**Semaglutide versus buffer: phosphorylation sites in human pancreatic islets**

Human pancreatic islets from one organ donor were incubated in buffer with 10 mM glucose, with or without 100 nM semaglutide. Semaglutide is a long-acting, fatty-acid-modified GLP-1 analogue used to treat type 2 diabetes and obesity. It activates the Gs-coupled GLP-1 receptor and raises cAMP in beta cells. Phosphopeptides were enriched and quantified label-free.

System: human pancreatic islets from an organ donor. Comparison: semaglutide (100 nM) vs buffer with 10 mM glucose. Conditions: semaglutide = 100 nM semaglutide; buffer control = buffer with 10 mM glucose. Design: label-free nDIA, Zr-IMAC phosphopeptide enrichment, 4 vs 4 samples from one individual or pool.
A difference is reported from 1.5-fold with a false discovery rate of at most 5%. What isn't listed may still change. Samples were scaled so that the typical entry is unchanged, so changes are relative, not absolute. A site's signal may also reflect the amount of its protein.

Of 12707 phosphorylation sites tested, 7 were higher and 19 lower in “semaglutide” than in “buffer control”.

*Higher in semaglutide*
SIRT6 T337, NAD-dependent protein deacylase sirtuin-6 [Q8N6T7]: 33x, 3/3 agree
NCOA2 S493, Nuclear receptor coactivator 2 [Q15596]: 21x, 3/3 agree
RB1CC1 S954, RB1-inducible coiled-coil protein 1 [Q8TDY2]: 20x, 2/2 agree
CCDC9 S202, Coiled-coil domain-containing protein 9 [Q9Y3X0]: 8.7x, 3/3 agree
TNKS1BP1 S368, 182 kDa tankyrase-1-binding protein [Q9C0C2]: 7.1x, 3/3 agree
CREM S274, cAMP-responsive element modulator [Q03060]: 5.1x, 2/2 agree
CAST S499, Calpastatin [P20810]: 3.1x, 4/4 agree

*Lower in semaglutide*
PHF3 S1178, PHD finger protein 3 [Q92576]: 15x, 4/4 agree
CLASRP S335, CLK4-associating serine/arginine rich protein [Q8N2M8]: 9.4x, 2/2 agree
TJP1 T1425, Tight junction protein 1 [Q07157]: 9.4x, 4/4 agree
FOXK1 S472, Forkhead box protein K1 [P85037]: 5.2x, 4/4 agree
TNFAIP3 S381, Tumor necrosis factor alpha-induced protein 3 [P21580]: 4.8x, 4/4 agree
TNS3 S660, Tensin-3 [Q68CZ2]: 4.1x, 4/4 agree
PLEC S4382, Plectin [Q15149]: 3.7x, 4/4 agree
TRAPPC12 S276, Trafficking protein particle complex subunit 12 [Q8WVT3]: 3.7x, 3/3 agree
SPRED2 S206, Sprouty-related, EVH1 domain-containing protein 2 [Q7Z698]: 3.5x, 4/4 agree
COASY S178, Bifunctional coenzyme A synthase [Q13057]: 3.4x, 4/4 agree
TNS1 S826, Tensin-1 [Q9HBL0]: 3.3x, 4/4 agree
TJP1 S1617, Tight junction protein 1 [Q07157]: 3.2x, 4/4 agree
CIC S1210, Protein capicua homolog [Q96RK0]: 3.2x, 3/3 agree
WASHC2A S1075, WASH complex subunit 2A [Q641Q2]: 2.8x, 4/4 agree
KIDINS220 S1633, Kinase D-interacting substrate of 220 kDa [Q9ULH0]: 2.8x, 3/3 agree
NCOA3 S857, Nuclear receptor coactivator 3 [Q9Y6Q9]: 2.6x, 4/4 agree
TRAF1 S66, TNF receptor-associated factor 1 [Q13077]: 2.3x, 4/4 agree
KIF1B S1057, Kinesin-like protein KIF1B [O60333]: 2.1x, 4/4 agree
JCAD S1123, Junctional cadherin 5-associated protein [Q9P266]: 2x, 4/4 agree

Phosphorylation of the cAMP-responsive transcription factor CREM at S274 rises about five-fold, in line with cAMP signalling downstream of the GLP-1 receptor. The tight-junction protein TJP1 is lower at two sites, T1425 and S1617. All islets came from a single donor.